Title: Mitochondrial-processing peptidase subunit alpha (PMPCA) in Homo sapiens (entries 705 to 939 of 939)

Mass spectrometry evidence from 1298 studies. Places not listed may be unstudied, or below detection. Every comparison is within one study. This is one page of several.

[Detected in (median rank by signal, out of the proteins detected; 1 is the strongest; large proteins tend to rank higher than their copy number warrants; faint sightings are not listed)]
- thymus	rank 1800 of 3100 (1 study)
- Capan-2 cells	rank 1600 of 2400 (3 studies, 1300 to 1700)
- ABC-1 cells	rank 1900 of 3300 (1 study)
- placental villi (Homo sapiens with Zika virus)	rank 1800 of 3200 (1 study)
- paraganglioma	rank 1900 of 3500 (1 study)
- 3D bone model	rank 1900 of 3300 (1 study)
- CHME3 cells	rank 2000 of 3800 (1 study)
- fibroblasts (Homo sapiens with Murine respirovirus)	rank 2800 of 7300 (1 study)
- HPAF-II cells	rank 1700 of 2700 (3 studies, 890 to 1800)
- monocyte-derived mature dendritic cells	rank 2000 of 3900 (1 study)
- aortic smooth muscle cells	rank 2400 of 5300 (1 study)
- brainstem organoids	rank 1800 of 3000 (1 study)
- circulating osteoprogenitor cells	rank 1800 of 2900 (1 study)
- B cells	rank 2300 of 4900 (2 studies, 1900 to 2700)
- regulatory T cells	rank 1900 of 3100 (1 study)
- HSC-6 cells	rank 1900 of 3200 (1 study)
- neuroblastoma cells	rank 2100 of 3800 (1 study)
- myoblasts (Homo sapiens with Zika virus)	rank 1900 of 3300 (1 study)
- monocytes (Homo sapiens with Zika virus)	rank 1800 of 2800 (1 study)
- placental villi	rank 1900 of 3200 (1 study)
- hippocampus	rank 2200 of 4200 (3 studies, 1300 to 2500)
- sensorimotor cortex	rank 1900 of 3200 (1 study)
- CD8+ CAR-T cells	rank 2700 of 6400 (1 study)
- cardiac fibroblasts	rank 1900 of 3200 (2 studies, 1500 to 2400)
- coronary artery smooth muscle cells	rank 2100 of 3700 (2 studies, 1900 to 2200)
- SeAx cells	rank 2000 of 3500 (1 study)
- iPSC-derived midbrain progenitor cells	rank 2800 of 6700 (1 study)
- tonsil	rank 2400 of 5000 (1 study)
- HaCaT cells (Homo sapiens with Human alphaherpesvirus 1)	rank 2700 of 5800 (1 study)
- iris	rank 1800 of 2800 (1 study)
- glioblastoma tumor	rank 2000 of 3100 (1 study)
- HGEK-16 gingival keratinocytes	rank 2000 of 3100 (1 study)
- pelvis	rank 2600 of 5400 (1 study)
- middle temporal gyrus	rank 2000 of 3200 (1 study)
- bone marrow mesenchymal progenitor cells	rank 2100 of 3500 (1 study)
- thyroid gland	rank 2300 of 4100 (2 studies, 2200 to 2300)
- platelets	rank 2100 of 3500 (4 studies, 2000 to 2400)
- exocrine pancreas	rank 2800 of 5800 (2 studies, 2500 to 3000)
- low-density neutrophils	rank 2100 of 3200 (1 study)
- skull	rank 2600 of 5100 (1 study)
- parietal cortex	rank 2200 of 3700 (1 study)
- teratoma	rank 2200 of 3400 (1 study)
- LM2 cells	rank 3300 of 7400 (1 study)
- pancreatic stroma	rank 2800 of 5300 (1 study)
- cerebellum	rank 2300 of 3500 (4 studies, 1900 to 2400)
- HFFF-TERT fibroblasts (Homo sapiens with human cytomegalovirus)	rank 3000 of 5800 (1 study)
- vertebra	rank 3000 of 5700 (1 study)
- epidermis of skin equivalent	rank 2400 of 3700 (1 study)
- craniopharyngioma	rank 2400 of 3600 (1 study)
- articular chondrocytes	rank 3400 of 7200 (1 study)
- stratum corneum	rank 2500 of 3500 (1 study)
- aortic valve	rank 2600 of 3800 (1 study)
- VL-17A cells	rank 3300 of 6100 (1 study)
- oral squamous cell carcinoma	rank 2900 of 4600 (1 study)

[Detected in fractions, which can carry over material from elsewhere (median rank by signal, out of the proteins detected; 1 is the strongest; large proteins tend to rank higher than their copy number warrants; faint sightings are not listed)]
- SH-SY5Y cells, mitochondria	rank 89 of 3000 (1 study)
- K562 cells, mitochondria soluble fraction	rank 110 of 2200 (1 study)
- K562 cells, mitochondria	rank 130 of 3100 (1 study)
- HEK293 cells, mitochondria	rank 160 of 2900 (7 studies, 58 to 490)
- U2OS cells, mitochondria	rank 180 of 2100 (1 study)
- HEK293T cells, mitochondria	rank 230 of 2800 (3 studies, 180 to 340)
- HCT116 cells, mitochondria	rank 160 of 1000 (1 study)
- PC-3 cells, membranes	rank 340 of 4600 (1 study)
- HAP1 cells, mitochondria	rank 260 of 2700 (1 study)
- MIA PaCa-2 cells, soluble fraction	rank 260 of 2000 (1 study)
- LAPC-4 cells, extracellular vesicles	rank 430 of 5600 (1 study)
- U2OS cells, mitochondria-enriched membranes	rank 370 of 3900 (1 study)
- umbilical vein endothelial cells, mitochondria	rank 320 of 2900 (1 study)
- induced pluripotent stem cells, mitochondria-enriched membranes	rank 350 of 3300 (1 study)
- HEK293 cells, soluble fraction	rank 420 of 4300 (1 study)
- MOLM-13 cells, mitochondria	rank 300 of 2100 (1 study)
- fibroblasts, mitochondria	rank 320 of 2300 (1 study)
- HEK293F cells, microsomes	rank 480 of 3500 (1 study)
- U2OS cells, mitochondrial membranes	rank 490 of 3600 (1 study)
- umbilical vein endothelial cells, mitochondria (Homo sapiens with Acinetobacter baumannii)	rank 420 of 2600 (1 study)
- HCT116 cells, nucleus	rank 530 of 4100 (2 studies, 360 to 710)
- IMR-90 cells, soluble fraction	rank 730 of 7100 (1 study)
- C-33 A cells, cytoplasm	rank 430 of 2300 (1 study)
- glioblastoma cells, mitochondria-associated membranes	rank 840 of 7500 (1 study)
- fibroblasts, mitochondria-enriched membranes	rank 540 of 3100 (1 study)
- T47D cells, mitochondria	rank 470 of 2100 (1 study)
- HCT116 cells, cytoplasm	rank 570 of 3000 (2 studies, 530 to 610)
- Huh7 cells, cytoplasm	rank 800 of 5700 (1 study)
- HEK293T cells, REEP5-positive ER membrane vesicles	rank 650 of 3700 (1 study)
- iPSC-derived cortical neurons, insoluble fraction	rank 610 of 3200 (1 study)
- K562 cells, NP-40-soluble fraction	rank 820 of 5400 (1 study)
- kidney organoids, cellular fraction	rank 740 of 4100 (1 study)
- liver, low-speed pellet	rank 710 of 3600 (1 study)
- HEK293 cells, nucleoplasm	rank 720 of 3700 (2 studies, 580 to 860)
- K562 cells, mitochondria insoluble fraction	rank 620 of 2700 (1 study)
- liver, microsomes	rank 760 of 3800 (1 study)
- L363 cells, cell surface	rank 680 of 3000 (1 study)
- adipocytes, mitochondria	rank 590 of 2000 (1 study)
- RPMI 8226 cells, cell surface	rank 730 of 2900 (2 studies, 630 to 830)
- Caco-2 cells, membranes	rank 700 of 2600 (1 study)
- fibroblasts, organelles	rank 1100 of 6700 (1 study)
- pancreatic cancer cell lines, cell surface	rank 840 of 3600 (1 study)
- HEK293F cells, cytoplasm	rank 1100 of 5700 (1 study)
- metastatic melanoma tissue, extracellular vesicles	rank 1100 of 6000 (1 study)
- LNCaP cells, extracellular vesicles	rank 910 of 3800 (1 study)
- fibroblasts, organelles (Homo sapiens with Murine respirovirus)	rank 1200 of 6700 (1 study)
- K562 cells, lysosomes	rank 940 of 3700 (1 study)
- PC-3 cells, extracellular vesicles	rank 930 of 3600 (1 study)
- brain white matter, myelin	rank 1100 of 4600 (1 study)
- kidney organoids, extracellular matrix	rank 960 of 3500 (1 study)
- NCCIT cells, membranes	rank 960 of 3400 (1 study)
- HEK293T cells, microsomes	rank 1400 of 6400 (1 study)
- BEAS-2B cells, cytoplasm	rank 1100 of 3800 (1 study)
- fibroblasts, nucleus	rank 1400 of 6600 (1 study)
- retinal pigment epithelium, mitochondria-enriched fraction	rank 1200 of 4100 (1 study)
- engineered vascular tissue, ECM-enriched extract (guanidine)	rank 1600 of 7800 (1 study)
- fibroblasts, nucleus (Homo sapiens with Murine respirovirus)	rank 1500 of 6600 (1 study)
- cerebral cortex, synaptoneurosomes	rank 1400 of 5400 (1 study)
- Jurkat cells, extracellular vesicles	rank 1300 of 4600 (1 study)
- angular gyrus, sarkosyl-insoluble fraction	rank 1700 of 7500 (1 study)
- IMR-90 cells, insoluble fraction	rank 1800 of 7300 (1 study)
- engineered vascular tissue, soluble extract	rank 2000 of 8100 (1 study)

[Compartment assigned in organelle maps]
- mitochondrion	U2OS cells, NCI-H1975 cells, NCI-H2009 cells, Flp-In 293 cells, MRC-5 cells, fibroblasts, HFFF2 cells, liver, HEK293 cells, SGBS adipocytes, THP-1 cells, iPSC-CMs, CFBE41o- cells, A549 cells

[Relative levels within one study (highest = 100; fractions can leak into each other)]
- biliary tract cancer cell lines 100, autonomic ganglia cancer cell lines 82, prostate cancer cell lines 73, soft tissue cancer cell lines 68, down to kidney cancer cell lines 42
- HCC2157 cells 100, SUM185PE cells 74, BT-549 cells 71, HCC1599 cells 59, down to HCC1937 cells 39
- hepatocytes 100, hepatic stellate cells 43, Kupffer cells 22, liver sinusoidal endothelial cells 20
- RKO cells 100, induced pluripotent stem cells 52, HT-29 cells 51
- HL-60 cells 100, PLB-985 cells 77, SIG-M5 cells 54, Kasumi-1 cells 52, down to RS4;11 cells 31
- KYSE-270 cells 100, SU.86.86 cells 41, TT cells 20, COR-L24 cells 17
- Caco-2 cells membranes 100, SK-BR-3 cells membranes 33, PNT2 cells membranes 17
- NUGC cells 100, HFE cells 62, MKN cells 45
- fractions of trophectoderm stem cells: nanovesicles 100, whole 37
- HepG2 cells 100, HuH-6 cells 83, Huh7 cells 61, Hep3B cells 60, down to HLE cells 29
- MIA PaCa-2 cells 100, Panc 10.05 cells 53, HPAC cells 45, AsPC-1 cells 45, down to SW1990 cells 31
- HepG2 cells 100, Huh-6 cells 83, Huh7 cells 61, Hep3B cells 60, down to HLE cells 29
- fractions of neural stem cells: cytosol 100, whole 89, nucleus 34
- T47D cells mitochondria 100, MDA-MB-231 cells mitochondria 1, MCF-12F cells mitochondria 1
- NOMO-1 cells 100, K562 cells 83, MOLM-16 cells 41
- MCF10A cells 100, BT-549 cells 50, MDA-MB-231 cells 17
- fractions of HEK293T cells: REEP5-positive ER membrane vesicles 100, whole 93, microsomes 47
- fractions of HEK293T cells: whole 100, SEC61b-positive ER membrane vesicles 40, microsomes 27
- fractions of MDA-MB-231 cells: motile vesicles 100, large extracellular vesicles 58, blebbisomes 43, small extracellular vesicles 15

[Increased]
- adrenal gland tissue from children | adrenocortical tumour vs normal adrenal tissue | 1.7x (n=32)
- primary B cells isolated from human peripheral blood and cultured | EBV infection (4 days) vs uninfected | 2x (n=3)
- primary B cells isolated from human peripheral blood and cultured | EBV infection (7 days) vs uninfected | 1.9x (n=3)
- primary B cells isolated from human peripheral blood and cultured | EBV infection (14 days) vs uninfected | 1.9x (n=3)
- primary B cells isolated from human peripheral blood and cultured | EBV infection (28 days) vs uninfected | 1.8x (n=3)
- human bone marrow-derived mesenchymal stromal cells expanded in culture | adipogenic differentiation (14 days) vs undifferentiated | 1.8x (n=5)
- formalin-fixed paraffin-embedded tissue from colorectal cancer patients | primary colorectal cancer tumour vs normal colon tissue | 2x (n=16)
- colon tissue of patients with metastatic colorectal cancer | primary colorectal carcinoma vs normal adjacent mucosa | 2.1x (n=4)
- colon tissue from colorectal cancer patients | colorectal cancer tumor vs adjacent normal tissue | 1.6x (n=45)
- human neocortex-derived neuroepithelial stem cell cultures | 90 days of differentiation vs undifferentiated stem cells | 3.2x (n=3)
- adipocytes differentiated in culture from stromal vascular fraction cells of human subcutaneous adipose tissue | rosiglitazone vs solvent control | 2.7x (n=7)
- FACS-sorted erythroid cells from in vitro differentiation of human CD34+ hematopoietic stem and progenitor cells | orthochromatic stage vs polychromatophilic stage | 1.5x (n=4)
- human HEK293T cells | MG132 vs DMSO in cysteine-free medium | 2.5x (n=4)
- human HFF-1 foreskin fibroblasts | HCMV infection (72 h) vs mock, in wild-type cells | 1.6x (n=4)
- human HMC3 microglial cells | Torin2 (24 h) vs DMSO | 1.9x (n=3)
- human Huh7 hepatoma cells | MERS-CoV infection (24 h) vs mock | 1.3x (n=3)
- induced hepatocytes differentiated from human iPSCs in culture vs human induced pluripotent stem cells | induced hepatocytes vs iPSCs, both control | 1.5x (n=5)
- human induced pluripotent stem cells 201B7 vs human dermal fibroblasts HDF1388 in culture | iPSC 201B7 vs parental dermal fibroblasts | 1.6x (n=3)
- human iPSC-derived cardiomyocytes | day 60 vs day 5 of maturation, wild type | 2.4x (n=3)
- human iPSC-derived cardiomyocytes | day 60 vs day 5 of maturation, cTnC D65A mutant | 2x (n=3)
- human Ff-I01 iPSCs differentiated into hepatocyte-like cells in 2D culture | day 13 of differentiation vs day 0 iPSCs | 1.9x (n=3)
- human Ff-I01 iPSCs differentiated into hepatocyte-like cells in 2D culture | day 17 of differentiation vs day 0 iPSCs | 3.1x (n=2)
- human Ff-I01 iPSCs differentiated into hepatocyte-like cells in 2D culture | day 21 of differentiation vs day 0 iPSCs | 2x (n=3)
- human K562 chronic myeloid leukemia cells and their imatinib-resistant derivative ImR | imatinib-resistant ImR vs parental K562, both drug-free | 1.5x (n=4)
- adjacent non-tumour kidney tissue from patients with chromophobe renal cell carcinoma | chromophobe renal cell carcinoma tumour vs adjacent healthy kidney tissue | 1.6x (n=10)
- liver tissue of patients with metastatic colorectal cancer vs colon tissue of patients with metastatic colorectal cancer | liver metastasis vs normal adjacent colon mucosa | 2.1x (n=4)
- human MDA-MB-231 breast cancer cells | palbociclib (7 days) vs DMSO, in serum-containing medium | 1.5x (n=2)
- human MDA-MB-231 breast cancer cells | palbociclib (7 days) vs DMSO, serum-free medium for the last 24 h | 1.6x (n=3)
- human MM.1S multiple myeloma cells | E14 (1 µM, 18 h) vs DMSO | 1.8x (n=4)
- human RPE1 cells arrested in G1 with palbociclib | enlarged cells vs contact-inhibited cells, both in palbociclib for 6 days | 1.4x (n=3)
- proteinase K-resistant amyloid-enriched pellet from human RT4 bladder cancer cells | formic acid vs water resuspension of the pellet | 5.5x (n=3)
- human SH-SY5Y neuroblastoma cells | differentiation for 10 days vs undifferentiated, wild type | 1.7x (n=3)
- patient-derived SU-DIPGXIII diffuse midline glioma cells | FB23-2 (8 µM, 24 h) vs DMSO | 2.4x (n=3)
- in vitro stimulated primary human T cells | chronic vs acute stimulation at day 6 | 1.5x (n=3)
- in vitro stimulated primary human T cells | chronic vs acute stimulation at day 8 | 2.2x (n=3)
- PMA-differentiated human THP-1 macrophages | MVA infection (12 h) vs mock-infected (12 h) | 1.5x (n=2)
- PMA-differentiated human THP-1 macrophages | MVA infection with cytosine arabinoside (12 h) vs mock-infected (12 h) | 1.4x (n=2)
- PMA-differentiated human THP-1 macrophages vs human THP-1 cells | PMA-differentiated M0 macrophages vs undifferentiated THP-1 monocytes | 2.2x (n=3)
- human WaGa Merkel cell carcinoma cells | TA shRNA knockdown vs no knockdown, both with doxycycline for 9 days | 1.7x (n=3)

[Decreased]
- human BT-549 breast cancer cells vs human MCF-10A breast epithelial cells | BT-549 triple-negative breast cancer cells vs non-tumorigenic MCF-10A cells | 1.9x (n=9)
- human C3A hepatocellular carcinoma cells | 3D culture vs 2D culture | 1.7x (n=3)
- engineered cardiac microtissues from human embryonic stem cell-derived cardiomyocytes and fibroblasts | hESC-macrophage engraftment vs no macrophages, day 3 | 1.5x (n=7)
- engineered cardiac microtissues from human embryonic stem cell-derived cardiomyocytes and fibroblasts | hESC-macrophage engraftment vs no macrophages, day 14 | 1.6x (n=9)
- human cerebral organoids derived from stem cells | day 70 vs day 0 of differentiation | 1.4x (n=4)
- human cerebral organoids derived from stem cells | day 120 vs day 0 of differentiation | 1.5x (n=4)
- embryoid bodies differentiated from human hi12 iPSCs vs human hi12 induced pluripotent stem cells | embryoid bodies vs iPSCs | 1.3x (n=3)
- hepatic progenitor cells (day 9 of differentiation) derived from human embryonic stem cells | HNF4A DNA-binding domain deletion vs wild type, at day 9 | 2x (n=4)
- immature hepatocytes (day 16 of differentiation) derived from human embryonic stem cells | HNF4A DNA-binding domain deletion vs wild type, at day 16 | 2.1x (n=4)
- human HT-1080 fibrosarcoma cells | elesclomol with CuCl2 vs vehicle (DMSO) | 1.4x (n=3)
- H9 human embryonic stem cells differentiating into induced neurons by NGN2 induction | day 6 vs day 0 of neuronal differentiation | 1.3x (n=2)
- H9 human embryonic stem cells differentiating into induced neurons by NGN2 induction | day 12 vs day 0 of neuronal differentiation | 1.4x (n=2)
- human KOLF2.1J iPSCs differentiated into neurons in culture | day 28 of neuronal differentiation vs undifferentiated iPSCs | 1.6x (n=5)
- human K029A melanoma cells | chronic BRAF-inhibitor resistant vs parental, both DMSO-treated | 1.4x (n=3)
- lysosomes isolated by Lyso-IP from human K562 CRISPRi cells (total lysosomal extract) | MYLIP knockdown vs non-targeting control | 1.3x (n=3)
- human LUHMES cells differentiated towards neurons in culture | day 15 of differentiation vs day 0, wild type | 1.5x (n=3)
- membrane proteins from human lung adenocarcinoma cell lines | CL1-5 cell line vs CL1-0 cell line | 1.9x (n=3)
- soluble nuclear fraction of human MB135 myoblasts with inducible PABPN1 Ala16 | doxycycline-induced expanded PABPN1 (Ala16) vs vehicle | 1.5x (n=3)
- human MDA-MB-231 triple-negative breast cancer cells | TR-57 (150 nM, 48 h) vs DMSO vehicle | 4.4x (n=11)
- human MDA-MB-231 breast cancer cells vs human MCF-10A breast epithelial cells | MDA-MB-231 triple-negative breast cancer cells vs non-tumorigenic MCF-10A cells | 5.8x (n=9)
- human PC3 prostate cancer cells vs human RWPE-1 benign prostate epithelial cells | PC3 prostate cancer cells vs benign RWPE-1 cells, both in MEM | 1.9x (n=3)
- chromatin fraction of human U2OS cells | H2O2 (5 min) vs untreated | 1.8x (n=4)
- chromatin fraction of human U2OS cells | H2O2 (20 min) vs untreated | 2.2x (n=4)
- chromatin fraction of human U2OS cells | H2O2 (60 min) vs untreated | 2x (n=4)

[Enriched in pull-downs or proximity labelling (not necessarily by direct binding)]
- GFP pull-downs from human cells | full-length MKLP2-GFP pull-down vs GFP alone | quantified only in MKLP2 full-length (n=3)
- neutravidin pull-downs of clicked probe-labeled proteins from human epithelial cancer cells | x-alk-IAA probe with UV vs DMSO vehicle | quantified only in x-alk-IAA UV (n=4)
- neutravidin pull-downs of clicked probe-labeled proteins from human epithelial cancer cells | x-alk-TA probe with UV vs without UV | 2.6x (n=4)
- poly(A) RNA-bound proteins from mitochondria isolated from 4-thiouridine-labelled human HEK293e cells | UV crosslinked vs non-crosslinked | quantified only in crosslinked (n=3)
- streptavidin pull-downs of biotin-labelled proteins from human HEK293 cells expressing mitochondrial matrix-targeted APEX2 | MTS-APEX2 labelling pull-down vs negative control | 34x (n=3)
- anti-HA pull-downs from human HEK293 cells | CPOX-HA pull-down vs mock | quantified only in CPOX-HA (n=4)
- antibody-guided proximity-labeling pull-downs from human HEK293T cells | anti-SSBP1 antibody vs control IgG | 7.8x (n=3)
- Strep-Tactin pull-downs from human HEK293T cell lysate | ubiquitin pull-down vs empty beads | 18x (n=3)
- Strep-Tactin pull-downs from human HEK293T whole cell extract | Strep-tagged ubiquitin pull-down vs empty beads | 5.6x (n=3)
- streptavidin pull-downs from methanol-fixed human HEK293T cells expressing profilin 1 variants, labelled in trans with antibody-APEX2 | SunTag-tagged PFN1 C71G vs untagged PFN1 C71G | 4x (n=3)
- streptavidin pull-downs from methanol-fixed human HEK293T cells expressing profilin 1 variants, labelled in trans with antibody-APEX2 | SunTag-tagged PFN1 M114T vs untagged PFN1 M114T | 3.8x (n=3)
- lysates of interferon-treated, differentiated HBV-replicating HepG2H1.3 cells, pulled down with streptavidin beads | single-stranded DNA oligomer 033 pull-down vs beads only | 4x (n=4)
- streptavidin pull-downs of cell-surface proximity-labelled human MEL562 melanoma cells | TLR7 probe vs IgG control | 10x (n=3)
- streptavidin-enriched proteins from human SJSA-1 cells photo-crosslinked with clickable probes | probe 2 vs Navtemadlin alone without probe | quantified only in Probe 2 (n=4)

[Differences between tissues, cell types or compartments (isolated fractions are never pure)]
- Homo sapiens A549 cells | late vs early endosomes, infected without amphotericin B | 1.7x higher (n=3)
- archival FFPE triple-negative breast cancer tissue, laser-microdissected cellular neighborhoods | immune-enriched vs tumor-enriched cellular neighborhood | 1.7x lower (n=4)
- Homo sapiens CD4+ T cells | membrane/organelle fraction vs cytosol, resting cells | 4.3x higher (n=3)
- Homo sapiens cultured cells | nucleus vs cytoplasm in mock-infected cells | 9.1x lower (n=4)
- Homo sapiens | fibroblasts vs iPSCs | 1.4x lower (n=3)
- Homo sapiens foreskin fibroblasts | nuclear vs cytoplasmic fraction, mock-infected | 3x lower (n=3)
- Homo sapiens HEK293F cells | nuclear fraction vs cytoplasmic fraction | 4.8x lower (n=4)
- human HEK293T cells expressing cleavable epitope-tagged REEP5 | microsomes vs cell lysate | 2x lower (n=3)
- human HEK293T cells expressing cleavable epitope-tagged SEC61b | microsomes vs cell lysate | 3.6x lower (n=3)
- Homo sapiens | hepatic stellate cells vs hepatocytes | 2.2x lower (n=3)
- Homo sapiens | HepG2 cells vs PH5CH hepatocytes | 2.4x higher (n=3)
- extracellular vesicles from conditioned medium of human Jurkat cells | 100,000 g pellet vs 10,000 g pellet | 2.3x lower (n=3)
- Homo sapiens | KURAMOCHI vs CAOV3 cells | 1.9x higher (n=6)
- Homo sapiens | liver sinusoidal endothelial cells vs hepatocytes | 5.1x lower (n=3)
- laser-microdissected formalin-fixed paraffin-embedded lung sections from people with idiopathic pulmonary fibrosis | blood vessels vs alveoli | 2.2x higher (n=3)
- extracellular vesicles from human MDA-MB-231 breast cancer cells | MoVes vs small EVs | 7.1x higher (n=3)
- human neural stem cells | nucleus vs whole cell input | 2.7x lower (n=4)
- human neural stem cells | nucleus vs cytosol | 3x lower (n=4)
- Homo sapiens | ductal organoids vs exocrine tissue | 2.6x higher (n=2)
- Homo sapiens | RKO cells vs iPSCs | 1.9x higher (n=3)
- Homo sapiens | SCC-25 cells vs HSC-6 cells | 2.5x higher (n=3)

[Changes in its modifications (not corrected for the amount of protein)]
- K135 acetylation (Q10713): human HAP1 cells | HDAC3 knockout with catalytically inactive HDAC3 vs wild type | 1.4x higher (n=3)